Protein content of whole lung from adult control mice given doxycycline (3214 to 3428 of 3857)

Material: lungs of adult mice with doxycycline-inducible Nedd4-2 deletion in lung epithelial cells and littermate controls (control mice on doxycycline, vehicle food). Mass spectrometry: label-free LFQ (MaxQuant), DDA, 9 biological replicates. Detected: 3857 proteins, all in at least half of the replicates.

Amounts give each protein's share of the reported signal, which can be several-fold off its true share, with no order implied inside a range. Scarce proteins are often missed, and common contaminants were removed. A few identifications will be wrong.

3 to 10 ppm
Gene	Name
Abca8b	ABC-type organic anion transporter ABCA8B
Abcf3	ATP-binding cassette sub-family F member 3
Acot8	Acyl-coenzyme A thioesterase 8
Acss2	Acetyl-coenzyme A synthetase, cytoplasmic
Adgrl2	Adhesion G protein-coupled receptor L2
Adgrl3	Adhesion G protein-coupled receptor L3
Aftph	Aftiphilin
Akap10	A-kinase anchor protein 10, mitochondrial
Alkbh5	RNA demethylase ALKBH5
Ankle2	Ankyrin repeat and LEM domain-containing protein 2
Arf5	ADP-ribosylation factor 5
Atp11c	Phospholipid-transporting ATPase 11C
Babam2	BRISC and BRCA1-A complex member 2
Basp1	Brain acid soluble protein 1
Brd2	Bromodomain-containing protein 2
Bzw1	eIF5-mimic protein 2
C2cd2l	Phospholipid transfer protein C2CD2L
C4bpa	C4b-binding protein
Cbr4	3-oxoacyl-[acyl-carrier-protein] reductase
Ccdc43	Coiled-coil domain-containing protein 43
Ccdc9b	Coiled-coil domain-containing protein 9B
Ccn5	CCN family member 5
Ccny	Cyclin-Y
Cd55	Complement decay-accelerating factor, GPI-anchored
Cd74	H-2 class II histocompatibility antigen gamma chain
Cdkn2c	Cyclin-dependent kinase 4 inhibitor C
Cert1	Ceramide transfer protein
Chmp3	Charged multivesicular body protein 3
Cimap1b	Ciliary microtubule associated protein 1B
Clec11a	C-type lectin domain family 11 member A
Cog5	Conserved oligomeric Golgi complex subunit 5
Commd2	COMM domain-containing protein 2
Commd3	COMM domain-containing protein 3
Cops5	COP9 signalosome complex subunit 5
Coq3	Ubiquinone biosynthesis O-methyltransferase, mitochondrial
Cpn1	Carboxypeptidase N catalytic chain
Creg1	Protein CREG1
Crlf3	Cytokine receptor-like factor 3
Csnk2a2	Casein kinase II subunit alpha'
Cstf3	Cleavage stimulation factor subunit 3
Ctdp1	RNA polymerase II subunit A C-terminal domain phosphatase
Ctsa	Lysosomal protective protein
Ctss	Cathepsin S
Cyp4v2	Cytochrome P450 4V2
Cyp51a1	Lanosterol 14-alpha demethylase
Cys1	Cystin-1
Dbn1	Drebrin
Ddx3y	ATP-dependent RNA helicase DDX3Y
Ddx50	ATP-dependent RNA helicase DDX50
Dis3l2	DIS3-like exonuclease 2
Dnajb6/Dnajb7	DnaJ homolog subfamily B member 6
Dpp7	Dipeptidyl peptidase 2
Dynll2	Dynein light chain 2, cytoplasmic
Ehhadh	Peroxisomal bifunctional enzyme
Eif2d	Eukaryotic translation initiation factor 2D
Eif4g3	Eukaryotic translation initiation factor 4 gamma 3
Emc3	ER membrane protein complex subunit 3
Erlec1	Endoplasmic reticulum lectin 1
Exog	Nuclease EXOG, mitochondrial
Exosc2	Exosome complex component RRP4
F10	Coagulation factor X
F13b	Coagulation factor XIII B chain
F3	Tissue factor
Fer	Tyrosine-protein kinase Fer
Fmnl2	Formin-like protein 2
Foxp1	Forkhead box protein P1
Fyb1	FYN-binding protein 1
Galm	Galactose mutarotase
Gipc1	PDZ domain-containing protein GIPC1
Gls	Glutaminase kidney isoform, mitochondrial
H2-Aa	H-2 class II histocompatibility antigen, A-B alpha chain
Hk3	Hexokinase-3
Hs1bp3	HCLS1-binding protein 3
Hs2st1	Heparan sulfate 2-O-sulfotransferase 1
Hspb6	Heat shock protein beta-6
Ift172	Intraflagellar transport protein 172 homolog
Il1rap	Interleukin-1 receptor accessory protein
Il33	Interleukin-33
Irgq	Immunity-related GTPase family Q protein
Itga9	Integrin alpha-9
Itgax	Integrin alpha-X
Itgb4	Integrin beta-4
Jchain	Immunoglobulin J chain
Kif2a	Kinesin-like protein KIF2A
Larp4b	La-related protein 4B
Lclat1	Lysocardiolipin acyltransferase 1
Lrrc8a	Volume-regulated anion channel subunit LRRC8A
Mcat	Malonyl-CoA-acyl carrier protein transacylase, mitochondrial
Mcmbp	Mini-chromosome maintenance complex-binding protein
Mcu	Calcium uniporter protein, mitochondrial
Mgat1	Alpha-1,3-mannosyl-glycoprotein 2-beta-N-acetylglucosaminyltransferase
Micos10	MICOS complex subunit Mic10
Micos13	MICOS complex subunit MIC13
Mix23	Protein MIX23
Mlf2	Myeloid leukemia factor 2
Mob2	MOB kinase activator 2
Mrps22	Small ribosomal subunit protein mS22
Mtmr10	Myotubularin-related protein 10
Mtmr12	Myotubularin-related protein 12
Mtmr9	Myotubularin-related protein 9
Mvb12a	Multivesicular body subunit 12A
Mvk	Mevalonate kinase
Mybpc3	Myosin-binding protein C, cardiac-type
Myo9b	Unconventional myosin-IXb
Naaa	N-acylethanolamine-hydrolyzing acid amidase
Naalad2	N-acetylated-alpha-linked acidic dipeptidase 2
Ndufab1	Acyl carrier protein, mitochondrial
Nfic	Nuclear factor 1 C-type
Nova1	RNA-binding protein Nova-1
Npm3	Nucleoplasmin-3
Nrp2	Neuropilin-2
Nudt2	Bis(5'-nucleosyl)-tetraphosphatase [asymmetrical]
Nudt9	ADP-ribose pyrophosphatase, mitochondrial
Nup188	Nucleoporin NUP188
Nup50	Nuclear pore complex protein Nup50
Nup88	Nuclear pore complex protein Nup88
Oga	Protein O-GlcNAcase
Oxsm	3-oxoacyl-[acyl-carrier-protein] synthase, mitochondrial
Parp9	Protein mono-ADP-ribosyltransferase PARP9
Pdk2	[Pyruvate dehydrogenase (acetyl-transferring)] kinase isozyme 2, mitochondrial
Phf6	PHD finger protein 6
Pik3c3	Phosphatidylinositol 3-kinase catalytic subunit type 3
Pitpnc1	Cytoplasmic phosphatidylinositol transfer protein 1
Pld1	Phospholipase D1
Plxnd1	Plexin-D1
Pof1b	Protein POF1B
Ppie	Peptidyl-prolyl cis-trans isomerase E
Ppme1	Protein phosphatase methylesterase 1
Ppox	Protoporphyrinogen oxidase
Ppp1r13b	Apoptosis-stimulating of p53 protein 1
Ppp1r16b	Protein phosphatase 1 regulatory inhibitor subunit 16B
Ppp4c	Serine/threonine-protein phosphatase 4 catalytic subunit
Prkce	Protein kinase C epsilon type
Prkcz	Protein kinase C zeta type
Prp4k	Serine/threonine-protein kinase PRP4 homolog
Prr14	Proline-rich protein 14
Prune1	Exopolyphosphatase PRUNE1
Ptpn18	Tyrosine-protein phosphatase non-receptor type 18
Pts	6-pyruvoyl tetrahydrobiopterin synthase
Rab27b	Ras-related protein Rab-27B
Ralbp1	RalA-binding protein 1
Rbm42	RNA-binding protein 42
Rbpj	Recombining binding protein suppressor of hairless
Rgl2	Ral guanine nucleotide dissociation stimulator-like 2
Rhot2	Mitochondrial Rho GTPase 2
Ripk1	Receptor-interacting serine/threonine-protein kinase 1
Rsl1d1	Ribosomal L1 domain-containing protein 1
RtcA	RNA 3'-terminal phosphate cyclase
Rtn1	Reticulon-1
Sar1a	Small COPII coat GTPase SAR1A
Scyl2	SCY1-like protein 2
Sdf2	Stromal cell-derived factor 2
Sdr39u1	Epimerase family protein SDR39U1
Sec11a	Signal peptidase complex catalytic subunit SEC11A
Seh1l	Nucleoporin SEH1
Selenop	Selenoprotein P
Selenos	Selenoprotein S
Setd3	Actin-histidine N-methyltransferase
Sgce	Epsilon-sarcoglycan
Sh3bp4	SH3 domain-binding protein 4
Sh3d19	SH3 domain-containing protein 19
Sigirr	Single Ig IL-1-related receptor
Sipa1l1	Signal-induced proliferation-associated 1-like protein 1
Skap2	Src kinase-associated phosphoprotein 2
Slc12a9	Solute carrier family 12 member 9
Slc34a2	Sodium-dependent phosphate transport protein 2B
Slfn5	Schlafen family member 5
Slirp	SRA stem-loop-interacting RNA-binding protein, mitochondrial
Snap29	Synaptosomal-associated protein 29
Snx27	Sorting nexin-27
Sorbs2	Sorbin and SH3 domain-containing protein 2
Sorl1	Sortilin-related receptor
Sp1	Transcription factor Sp1
Sp110	Sp110 nuclear body protein
Spryd7	SPRY domain-containing protein 7
Sptlc2	Serine palmitoyltransferase 2
Srl	Sarcalumenin
Ss18	Protein SSXT
Ssbp1	Single-stranded DNA-binding protein, mitochondrial
Stam2	Signal transducing adapter molecule 2
Stat6	Signal transducer and transcription activator 6
Stk38l	Serine/threonine-protein kinase 38-like
Strip1	Striatin-interacting protein 1
Surf1	Surfeit locus protein 1
Taok1	Serine/threonine-protein kinase TAO1
Tbl1x	F-box-like/WD repeat-containing protein TBL1X
Tgtp1/Tgtp2	T-cell-specific guanine nucleotide triphosphate-binding protein 1
Themis2	Protein THEMIS2
Thumpd1	THUMP domain-containing protein 1
Tjp3	Tight junction protein ZO-3
Tmem63a	Mechanosensitive cation channel TMEM63A
Tmx4	Thioredoxin-related transmembrane protein 4
Tpk1	Thiamine pyrophosphokinase 1
Trim56	E3 ubiquitin-protein ligase TRIM56
Trnt1	CCA tRNA nucleotidyltransferase 1, mitochondrial
Tubg2/Tubg1	Tubulin gamma-2 chain
Uba3	NEDD8-activating enzyme E1 catalytic subunit
Uba5	Ubiquitin-like modifier-activating enzyme 5
Ube2g1	Ubiquitin-conjugating enzyme E2 G1
Ube2l6	Ubiquitin/ISG15-conjugating enzyme E2 L6
Ubl3	Ubiquitin-like protein 3
Ubqln4	Ubiquilin-4
Vill	Villin-like protein
Wdr46	WD repeat-containing protein 46
Wdsub1	WD repeat, SAM and U-box domain-containing protein 1
Xpnpep3	Xaa-Pro aminopeptidase 3
Ythdc1	YTH domain-containing protein 1
Ythdf3	YTH domain-containing family protein 3
Zc3h15	Zinc finger CCCH domain-containing protein 15
Zcchc8	Zinc finger CCHC domain-containing protein 8
Zeb2	Zinc finger E-box-binding homeobox 2
Zfp36l1	mRNA decay activator protein ZFP36L1
Znf706	Zinc finger protein 706
Znf740	Zinc finger protein 740
Zscan21	Zinc finger and SCAN domain-containing protein 21